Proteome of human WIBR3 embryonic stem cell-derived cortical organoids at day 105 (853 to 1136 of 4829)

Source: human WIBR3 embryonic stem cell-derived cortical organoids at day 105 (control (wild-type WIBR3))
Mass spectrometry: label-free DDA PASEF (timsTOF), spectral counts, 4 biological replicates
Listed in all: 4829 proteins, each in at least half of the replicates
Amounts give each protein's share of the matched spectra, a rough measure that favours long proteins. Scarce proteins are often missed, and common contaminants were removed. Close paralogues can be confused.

Casein kinase II subunit alpha (CSNK2A1) [P68400]: 320 ppm; Alcohol dehydrogenase class-3 (ADH5) [P11766]: 320 ppm; Epidermal growth factor receptor substrate 15 (EPS15) [P42566]: 320 ppm; Golgin subfamily A member 2 (GOLGA2) [Q08379]: 320 ppm; Phosphoacetylglucosamine mutase (PGM3) [O95394]: 310 ppm; Mitotic checkpoint protein BUB3 (BUB3) [O43684]: 310 ppm; Coronin-7 (CORO7) [P57737]: 310 ppm; Large ribosomal subunit protein uL30 (RPL7) [P18124]: 310 ppm; Lysosomal acid glucosylceramidase (GBA1) [P04062]: 310 ppm; Protein disulfide-isomerase A5 (PDIA5) [Q14554]: 310 ppm; WD repeat-containing protein 47 (WDR47) [O94967]: 310 ppm; Annexin A7 (ANXA7) [P20073]: 310 ppm; Syntaxin-1B (STX1B) [P61266]: 310 ppm.
Metastasis-associated protein MTA1 (MTA1) [Q13330]: 310 ppm; Shootin-1 (SHTN1) [A0MZ66]: 310 ppm; Pleckstrin homology domain-containing family A member 5 (PLEKHA5) [Q9HAU0]: 310 ppm; Ras-related protein Rab-5A (RAB5A) [P20339]: 310 ppm; F-actin-capping protein subunit alpha-2 (CAPZA2) [P47755]: 310 ppm; Protein phosphatase 1 regulatory subunit 21 (PPP1R21) [Q6ZMI0]: 310 ppm; Electrogenic aspartate/glutamate antiporter SLC25A13, mitochondrial (SLC25A13) [Q9UJS0]: 310 ppm; Non-selective voltage-gated ion channel VDAC2 (VDAC2) [P45880]: 310 ppm; DnaJ homolog subfamily A member 2 (DNAJA2) [O60884]: 310 ppm; Actin-related protein 2/3 complex subunit 1A (ARPC1A) [Q92747]: 310 ppm; RNA-binding protein Raly (RALY) [Q9UKM9]: 310 ppm; FK506-binding protein 15 (FKBP15) [Q5T1M5]: 310 ppm; Golgi-specific brefeldin A-resistance guanine nucleotide exchange factor 1 (GBF1) [Q92538]: 310 ppm.
Ran GTPase-activating protein 1 (RANGAP1) [P46060]: 310 ppm; TIP41-like protein (TIPRL) [O75663]: 310 ppm; Bromodomain-containing protein 3 (BRD3) [Q15059]: 310 ppm; Cytochrome c oxidase subunit 4 isoform 1, mitochondrial (COX4I1) [P13073]: 310 ppm; Ubiquitin carboxyl-terminal hydrolase 24 (USP24) [Q9UPU5]: 310 ppm; Phosphoribosylformylglycinamidine synthase (PFAS) [O15067]: 310 ppm; SNW domain-containing protein 1 (SNW1) [Q13573]: 310 ppm; Lanosterol synthase (LSS) [P48449]: 310 ppm; Pre-mRNA-processing factor 40 homolog A (PRPF40A) [O75400]: 310 ppm; Protein O-GlcNAcase (OGA) [O60502]: 310 ppm; Protein phosphatase 1G (PPM1G) [O15355]: 310 ppm; Protein FAM98B (FAM98B) [Q52LJ0]: 310 ppm; Serine/threonine-protein phosphatase 2A 56 kDa regulatory subunit delta isoform (PPP2R5D) [Q14738]: 310 ppm.
SRSF protein kinase 2 (SRPK2) [P78362]: 310 ppm; Proteasome subunit alpha type-2 (PSMA2) [P25787]: 310 ppm; Palmitoyl-protein thioesterase 1 (PPT1) [P50897]: 310 ppm; Far upstream element-binding protein 3 (FUBP3) [Q96I24]: 310 ppm; Septin-5 (SEPTIN5) [Q99719]: 310 ppm; Glyoxylate reductase/hydroxypyruvate reductase (GRHPR) [Q9UBQ7]: 310 ppm; N-acylneuraminate cytidylyltransferase (CMAS) [Q8NFW8]: 310 ppm; Protein 4.1 (EPB41) [P11171]: 310 ppm; Lysine-specific demethylase 3B (KDM3B) [Q7LBC6]: 310 ppm; Acyl-CoA-binding protein (DBI) [P07108]: 310 ppm; Glucosamine-6-phosphate deaminase 1 (GNPDA1) [P46926]: 300 ppm; Protein VAC14 homolog (VAC14) [Q08AM6]: 300 ppm; Exocyst complex component 7 (EXOC7) [Q9UPT5]: 300 ppm.
Leucine--tRNA ligase, mitochondrial (LARS2) [Q15031]: 300 ppm; ATP-dependent RNA helicase DDX19A (DDX19A) [Q9NUU7]: 300 ppm; AMP deaminase 2 (AMPD2) [Q01433]: 300 ppm; UDP-glucose 6-dehydrogenase (UGDH) [O60701]: 300 ppm; DNA replication licensing factor MCM7 (MCM7) [P33993]: 300 ppm; ARF GTPase-activating protein GIT1 (GIT1) [Q9Y2X7]: 300 ppm; Deoxynucleoside triphosphate triphosphohydrolase SAMHD1 (SAMHD1) [Q9Y3Z3]: 300 ppm; Transgelin-3 (TAGLN3) [Q9UI15]: 300 ppm; Flotillin-2 (FLOT2) [Q14254]: 300 ppm; NADH dehydrogenase [ubiquinone] iron-sulfur protein 2, mitochondrial (NDUFS2) [O75306]: 300 ppm; Zinc finger RNA-binding protein (ZFR) [Q96KR1]: 300 ppm; Nesprin-1 (SYNE1) [Q8NF91]: 300 ppm; ATP synthase F(1) complex subunit gamma, mitochondrial (ATP5F1C) [P36542]: 300 ppm.
Apoptosis inhibitor 5 (API5) [Q9BZZ5]: 300 ppm; Protein arginine N-methyltransferase 5 (PRMT5) [O14744]: 300 ppm; U1 small nuclear ribonucleoprotein 70 kDa (SNRNP70) [P08621]: 300 ppm; Endophilin-B1 (SH3GLB1) [Q9Y371]: 300 ppm; UV excision repair protein RAD23 homolog B (RAD23B) [P54727]: 300 ppm; Nucleolar RNA helicase 2 (DDX21) [Q9NR30]: 300 ppm; Kinesin-like protein KIF3B (KIF3B) [O15066]: 300 ppm; Hippocalcin-like protein 1 (HPCAL1) [P37235]: 300 ppm; Activated RNA polymerase II transcriptional coactivator p15 (SUB1) [P53999]: 300 ppm; Histone-binding protein RBBP4 (RBBP4) [Q09028]: 300 ppm; Large ribosomal subunit protein uL18 (RPL5) [P46777]: 300 ppm; COP9 signalosome complex subunit 6 (COPS6) [Q7L5N1]: 300 ppm; Ornithine aminotransferase, mitochondrial (OAT) [P04181]: 300 ppm.
Proteasome subunit beta type-1 (PSMB1) [P20618]: 300 ppm; Small ribosomal subunit protein uS5 (RPS2) [P15880]: 300 ppm; Eukaryotic translation initiation factor 2 subunit 1 (EIF2S1) [P05198]: 300 ppm; SLIT-ROBO Rho GTPase-activating protein 2 (SRGAP2) [O75044]: 300 ppm; Small ribosomal subunit protein eS6 (RPS6) [P62753]: 300 ppm; Cytoplasmic FMR1-interacting protein 2 (CYFIP2) [Q96F07]: 300 ppm; Copine-1 (CPNE1) [Q99829]: 300 ppm; Ubiquitin-conjugating enzyme E2 N (UBE2N) [P61088]: 300 ppm; SAP domain-containing ribonucleoprotein (SARNP) [P82979]: 300 ppm; Protein Red (IK) [Q13123]: 300 ppm; Guanine nucleotide-binding protein-like 1 (GNL1) [P36915]: 300 ppm; Calretinin (CALB2) [P22676]: 300 ppm; Pogo transposable element with ZNF domain (POGZ) [Q7Z3K3]: 300 ppm.
Platelet-activating factor acetylhydrolase IB subunit alpha1 (PAFAH1B3) [Q15102]: 300 ppm; Spermine synthase (SMS) [P52788]: 300 ppm; Sodium/potassium-transporting ATPase subunit beta-1 (ATP1B1) [P05026]: 300 ppm; Cystatin-B (CSTB) [P04080]: 300 ppm; Inositol-3-phosphate synthase 1 (ISYNA1) [Q9NPH2]: 300 ppm; SUN domain-containing protein 2 (SUN2) [Q9UH99]: 300 ppm; Eukaryotic translation initiation factor 2 subunit 2 (EIF2S2) [P20042]: 300 ppm; Peroxiredoxin-2 (PRDX2) [P32119]: 300 ppm; Eukaryotic translation initiation factor 4B (EIF4B) [P23588]: 290 ppm; Remodeling and spacing factor 1 (RSF1) [Q96T23]: 290 ppm; Electron transfer flavoprotein subunit beta (ETFB) [P38117]: 290 ppm; Glutathione S-transferase Mu 2 (GSTM2) [P28161]: 290 ppm; Adenylyl cyclase-associated protein 2 (CAP2) [P40123]: 290 ppm.
Eukaryotic translation initiation factor 3 subunit H (EIF3H) [O15372]: 290 ppm; Thioredoxin domain-containing protein 5 (TXNDC5) [Q8NBS9]: 290 ppm; DNA ligase 3 (LIG3) [P49916]: 290 ppm; Coxsackievirus and adenovirus receptor (CXADR) [P78310]: 290 ppm; Thioredoxin-like protein 1 (TXNL1) [O43396]: 290 ppm; DNA replication licensing factor MCM2 (MCM2) [P49736]: 290 ppm; RNA-binding protein 10 (RBM10) [P98175]: 290 ppm; NADH dehydrogenase [ubiquinone] iron-sulfur protein 3, mitochondrial (NDUFS3) [O75489]: 290 ppm; U4/U6 small nuclear ribonucleoprotein Prp31 (PRPF31) [Q8WWY3]: 290 ppm; Exocyst complex component 2 (EXOC2) [Q96KP1]: 290 ppm; Epoxide hydrolase 1 (EPHX1) [P07099]: 290 ppm; WASH complex subunit 5 (WASHC5) [Q12768]: 290 ppm; DCC-interacting protein 13-beta (APPL2) [Q8NEU8]: 290 ppm.
Adenosine kinase (ADK) [P55263]: 290 ppm; Heterogeneous nuclear ribonucleoprotein H3 (HNRNPH3) [P31942]: 290 ppm; Actin-like protein 6A (ACTL6A) [O96019]: 290 ppm; Ras GTPase-activating protein-binding protein 1 (G3BP1) [Q13283]: 290 ppm; Synaptosomal-associated protein 25 (SNAP25) [P60880]: 290 ppm; Palladin (PALLD) [Q8WX93]: 290 ppm; Superkiller complex protein 2 (SKIC2) [Q15477]: 290 ppm; GTPase-activating protein and VPS9 domain-containing protein 1 (GAPVD1) [Q14C86]: 290 ppm; Basigin (BSG) [P35613]: 290 ppm; Hepatocyte growth factor-regulated tyrosine kinase substrate (HGS) [O14964]: 290 ppm; Dolichyl-diphosphooligosaccharide--protein glycosyltransferase 48 kDa subunit (DDOST) [P39656]: 290 ppm; Clathrin coat assembly protein AP180 (SNAP91) [O60641]: 290 ppm; Receptor-type tyrosine-protein phosphatase S (PTPRS) [Q13332]: 290 ppm.
Small ribosomal subunit protein uS2 (RPSA) [P08865]: 290 ppm; Quinone oxidoreductase (CRYZ) [Q08257]: 290 ppm; Sorbitol dehydrogenase (SORD) [Q00796]: 290 ppm; Small ribosomal subunit protein uS7 (RPS5) [P46782]: 290 ppm; Very-long-chain 3-oxoacyl-CoA reductase (HSD17B12) [Q53GQ0]: 290 ppm; Guanine nucleotide-binding protein G(i) subunit alpha-2 (GNAI2) [P04899]: 290 ppm; Acylglycerol kinase, mitochondrial (AGK) [Q53H12]: 290 ppm; Protein disulfide-isomerase TMX3 (TMX3) [Q96JJ7]: 290 ppm; Bcl-2-like protein 13 (BCL2L13) [Q9BXK5]: 290 ppm; IST1 homolog (IST1) [P53990]: 290 ppm; Clathrin interactor 1 (CLINT1) [Q14677]: 290 ppm; Alpha-N-acetylglucosaminidase (NAGLU) [P54802]: 290 ppm; Pumilio homolog 1 (PUM1) [Q14671]: 290 ppm.
Non-selective voltage-gated ion channel VDAC3 (VDAC3) [Q9Y277]: 290 ppm; Lambda-crystallin homolog (CRYL1) [Q9Y2S2]: 290 ppm; 26S proteasome non-ATPase regulatory subunit 14 (PSMD14) [O00487]: 290 ppm; Sphingosine-1-phosphate lyase 1 (SGPL1) [O95470]: 290 ppm; STE20-like serine/threonine-protein kinase (SLK) [Q9H2G2]: 290 ppm; Integrin alpha-6 (ITGA6) [P23229]: 290 ppm; ATP-binding cassette sub-family B member 6 (ABCB6) [Q9NP58]: 290 ppm; Hsc70-interacting protein (ST13) [P50502]: 290 ppm; Heterogeneous nuclear ribonucleoprotein D0 (HNRNPD) [Q14103]: 290 ppm; Translin (TSN) [Q15631]: 290 ppm; Proteasome subunit beta type-4 (PSMB4) [P28070]: 290 ppm; 3-hydroxyisobutyryl-CoA hydrolase, mitochondrial (HIBCH) [Q6NVY1]: 290 ppm; Sideroflexin-3 (SFXN3) [Q9BWM7]: 290 ppm.
Small ribosomal subunit protein eS19 (RPS19) [P39019]: 290 ppm; Alpha-crystallin B chain (CRYAB) [P02511]: 290 ppm; Copine-3 (CPNE3) [O75131]: 290 ppm; Putative hydrolase DDAH2 (DDAH2) [O95865]: 290 ppm; DNA repair protein RAD50 (RAD50) [Q92878]: 290 ppm; Eukaryotic translation initiation factor 5 (EIF5) [P55010]: 290 ppm; Small ribosomal subunit protein uS17 (RPS11) [P62280]: 290 ppm; Protein TFG (TFG) [Q92734]: 290 ppm; Kinesin-like protein KIF21B (KIF21B) [O75037]: 290 ppm; Periostin (POSTN) [Q15063]: 280 ppm; Vacuolar protein sorting-associated protein 45 (VPS45) [Q9NRW7]: 280 ppm; Large ribosomal subunit protein uL23 (RPL23A) [P62750]: 280 ppm; Serpin B6 (SERPINB6) [P35237]: 280 ppm.
SEC23-interacting protein (SEC23IP) [Q9Y6Y8]: 280 ppm; 26S proteasome non-ATPase regulatory subunit 4 (PSMD4) [P55036]: 280 ppm; Carboxypeptidase E (CPE) [P16870]: 270 ppm; Tubulin-specific chaperone E (TBCE) [Q15813]: 270 ppm; Focal adhesion kinase 1 (PTK2) [Q05397]: 270 ppm; Electron transfer flavoprotein subunit alpha, mitochondrial (ETFA) [P13804]: 270 ppm; Tropomodulin-3 (TMOD3) [Q9NYL9]: 270 ppm; Rab3 GTPase-activating protein catalytic subunit (RAB3GAP1) [Q15042]: 270 ppm; Pirin (PIR) [O00625]: 270 ppm; Heterogeneous nuclear ribonucleoprotein L-like (HNRNPLL) [Q8WVV9]: 270 ppm; Ras-related protein Rab-3C (RAB3C) [Q96E17]: 270 ppm; Myosin light polypeptide 6 (MYL6) [P60660]: 270 ppm; AP-1 complex subunit gamma-1 (AP1G1) [O43747]: 270 ppm.
Methylcrotonoyl-CoA carboxylase beta chain, mitochondrial (MCCC2) [Q9HCC0]: 270 ppm; 26S proteasome non-ATPase regulatory subunit 8 (PSMD8) [P48556]: 270 ppm; Eukaryotic translation initiation factor 2A (EIF2A) [Q9BY44]: 270 ppm; U1 small nuclear ribonucleoprotein A (SNRPA) [P09012]: 270 ppm; Thimet oligopeptidase (THOP1) [P52888]: 270 ppm; Kinesin-like protein KIF2A (KIF2A) [O00139]: 270 ppm; Liprin-alpha-2 (PPFIA2) [O75334]: 270 ppm; Eukaryotic translation initiation factor 5A-1 (EIF5A) [P63241]: 270 ppm; Myosin-14 (MYH14) [Q7Z406]: 270 ppm; U2 small nuclear ribonucleoprotein A' (SNRPA1) [P09661]: 270 ppm; Chloride intracellular channel protein 4 (CLIC4) [Q9Y696]: 270 ppm; Large ribosomal subunit protein uL24 (RPL26) [P61254]: 270 ppm; Histidine--tRNA ligase, cytoplasmic (HARS1) [P12081]: 270 ppm.
Fructosamine-3-kinase (FN3K) [Q9H479]: 270 ppm; DNA repair nuclease/redox regulator APEX1 (APEX1) [P27695]: 270 ppm; Serine/threonine-protein kinase PAK 3 (PAK3) [O75914]: 270 ppm; Septin-10 (SEPTIN10) [Q9P0V9]: 270 ppm; Sorting nexin-6 (SNX6) [Q9UNH7]: 270 ppm; Rho-associated protein kinase 2 (ROCK2) [O75116]: 270 ppm; ERO1-like protein alpha (ERO1A) [Q96HE7]: 270 ppm; DnaJ homolog subfamily C member 8 (DNAJC8) [O75937]: 270 ppm; E3 ubiquitin/ISG15 ligase TRIM25 (TRIM25) [Q14258]: 270 ppm; Tumor susceptibility gene 101 protein (TSG101) [Q99816]: 270 ppm; Large ribosomal subunit protein eL27 (RPL27) [P61353]: 270 ppm; Interferon-inducible double-stranded RNA-dependent protein kinase activator A (PRKRA) [O75569]: 270 ppm; Growth factor receptor-bound protein 2 (GRB2) [P62993]: 270 ppm.
Interferon-induced, double-stranded RNA-activated protein kinase (EIF2AK2) [P19525]: 270 ppm; Proteasome subunit alpha type-5 (PSMA5) [P28066]: 270 ppm; Dihydropteridine reductase (QDPR) [P09417]: 270 ppm; Protein PBDC1 (PBDC1) [Q9BVG4]: 270 ppm; Vesicular integral-membrane protein VIP36 (LMAN2) [Q12907]: 270 ppm; Small ribosomal subunit protein uS11 (RPS14) [P62263]: 270 ppm; SWI/SNF-related matrix-associated actin-dependent regulator of chromatin subfamily E member 1 (SMARCE1) [Q969G3]: 270 ppm; Serine/threonine-protein phosphatase 2A activator (PTPA) [Q15257]: 270 ppm; Active breakpoint cluster region-related protein (ABR) [Q12979]: 270 ppm; Tropomyosin alpha-4 chain (TPM4) [P67936]: 270 ppm; Prefoldin subunit 3 (VBP1) [P61758]: 270 ppm; Leucine zipper transcription factor-like protein 1 (LZTFL1) [Q9NQ48]: 270 ppm; Protein PRRC2C (PRRC2C) [Q9Y520]: 270 ppm.
Tubulin-folding cofactor B (TBCB) [Q99426]: 270 ppm; Beta-hexosaminidase subunit beta (HEXB) [P07686]: 270 ppm; Alpha-ketoglutarate-dependent dioxygenase FTO (FTO) [Q9C0B1]: 270 ppm; Ras-related protein Rab-5C (RAB5C) [P51148]: 270 ppm; S-methyl-5'-thioadenosine phosphorylase (MTAP) [Q13126]: 270 ppm; Alpha-synuclein (SNCA) [P37840]: 270 ppm; Cell division cycle and apoptosis regulator protein 1 (CCAR1) [Q8IX12]: 270 ppm; Cold-inducible RNA-binding protein (CIRBP) [Q14011]: 270 ppm; Transcription elongation factor A protein-like 3 (TCEAL3) [Q969E4]: 260 ppm; 1-phosphatidylinositol 4,5-bisphosphate phosphodiesterase beta-1 (PLCB1) [Q9NQ66]: 260 ppm; Twinfilin-2 (TWF2) [Q6IBS0]: 260 ppm; Endoplasmic reticulum aminopeptidase 1 (ERAP1) [Q9NZ08]: 260 ppm; Adapter molecule crk (CRK) [P46108]: 260 ppm.
Glutamate--cysteine ligase catalytic subunit (GCLC) [P48506]: 260 ppm; Prostaglandin reductase 1 (PTGR1) [Q14914]: 260 ppm; 6-phosphogluconolactonase (PGLS) [O95336]: 260 ppm; GTP:AMP phosphotransferase AK3, mitochondrial (AK3) [Q9UIJ7]: 260 ppm; Paralemmin-1 (PALM) [O75781]: 260 ppm; BTB/POZ domain-containing protein 17 (BTBD17) [A6NE02]: 260 ppm; RNA-binding protein 4B (RBM4B) [Q9BQ04]: 260 ppm; Actin, alpha skeletal muscle (ACTA1) [P68133]: 260 ppm; Procollagen-lysine,2-oxoglutarate 5-dioxygenase 1 (PLOD1) [Q02809]: 260 ppm; Tyrosine-protein kinase BAZ1B (BAZ1B) [Q9UIG0]: 260 ppm; Apoptotic chromatin condensation inducer in the nucleus (ACIN1) [Q9UKV3]: 260 ppm; Exocyst complex component 6B (EXOC6B) [Q9Y2D4]: 260 ppm; Transcription elongation regulator 1 (TCERG1) [O14776]: 260 ppm.
Pinin (PNN) [Q9H307]: 260 ppm; 3-hydroxyisobutyrate dehydrogenase, mitochondrial (HIBADH) [P31937]: 260 ppm; Structural maintenance of chromosomes flexible hinge domain-containing protein 1 (SMCHD1) [A6NHR9]: 260 ppm; SWI/SNF-related matrix-associated actin-dependent regulator of chromatin subfamily A member 1 (SMARCA1) [P28370]: 260 ppm; Centromere/kinetochore protein zw10 homolog (ZW10) [O43264]: 260 ppm; 2,4-dienoyl-CoA reductase [(3E)-enoyl-CoA-producing], mitochondrial (DECR1) [Q16698]: 260 ppm; CYFIP-related Rac1 interactor B (CYRIB) [Q9NUQ9]: 260 ppm; Integrin beta-4 (ITGB4) [P16144]: 260 ppm; Caprin-1 (CAPRIN1) [Q14444]: 260 ppm; Insulin-degrading enzyme (IDE) [P14735]: 260 ppm; Large ribosomal subunit protein eL21 (RPL21) [P46778]: 260 ppm; Ubiquitin-protein ligase E3A (UBE3A) [Q05086]: 260 ppm; Dolichyl-diphosphooligosaccharide--protein glycosyltransferase subunit STT3A (STT3A) [P46977]: 260 ppm.
Large ribosomal subunit protein uL10 (RPLP0) [P05388]: 260 ppm; Striatin (STRN) [O43815]: 260 ppm; COP9 signalosome complex subunit 1 (GPS1) [Q13098]: 260 ppm; Aldo-keto reductase family 1 member B1 (AKR1B1) [P15121]: 260 ppm; Sorting and assembly machinery component 50 homolog (SAMM50) [Q9Y512]: 260 ppm; Neurochondrin (NCDN) [Q9UBB6]: 260 ppm; Eukaryotic translation initiation factor 3 subunit I (EIF3I) [Q13347]: 260 ppm; CTP synthase 1 (CTPS1) [P17812]: 260 ppm; Chromobox protein homolog 5 (CBX5) [P45973]: 260 ppm; V-type proton ATPase subunit H (ATP6V1H) [Q9UI12]: 260 ppm; Na(+)/H(+) exchange regulatory cofactor NHE-RF1 (NHERF1) [O14745]: 260 ppm; Clathrin light chain B (CLTB) [P09497]: 260 ppm; Dihydrolipoyllysine-residue acetyltransferase component of pyruvate dehydrogenase complex, mitochondrial (DLAT) [P10515]: 260 ppm.
Apolipoprotein L2 (APOL2) [Q9BQE5]: 260 ppm; Charged multivesicular body protein 4b (CHMP4B) [Q9H444]: 260 ppm; Twinfilin-1 (TWF1) [Q12792]: 260 ppm; Serine/threonine-protein phosphatase PP1-alpha catalytic subunit (PPP1CA) [P62136]: 260 ppm; Protein CDV3 homolog (CDV3) [Q9UKY7]: 260 ppm; Exosome complex exonuclease RRP44 (DIS3) [Q9Y2L1]: 260 ppm; Actin-binding LIM protein 1 (ABLIM1) [O14639]: 260 ppm; Eukaryotic translation initiation factor 3 subunit F (EIF3F) [O00303]: 260 ppm; Ras-related protein Ral-B (RALB) [P11234]: 260 ppm; Tubulin beta chain (TUBB) [P07437]: 260 ppm; ATP-dependent (S)-NAD(P)H-hydrate dehydratase (NAXD) [Q8IW45]: 260 ppm.